Title: Malate dehydrogenase 2 (MDH2), Chlorocebus sabaeus

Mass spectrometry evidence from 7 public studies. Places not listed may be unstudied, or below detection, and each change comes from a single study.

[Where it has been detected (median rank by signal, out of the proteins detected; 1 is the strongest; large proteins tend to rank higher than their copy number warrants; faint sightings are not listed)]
* COS-7 cells: #36 of 7900 (1 study)
* Vero E6 cells (Chlorocebus sabaeus with Severe acute respiratory syndrome coronavirus 2): #50 of 2900 (6 studies, 31 to 940)
* Vero E6 cells: #420 of 5100 (2 studies, 21 to 830)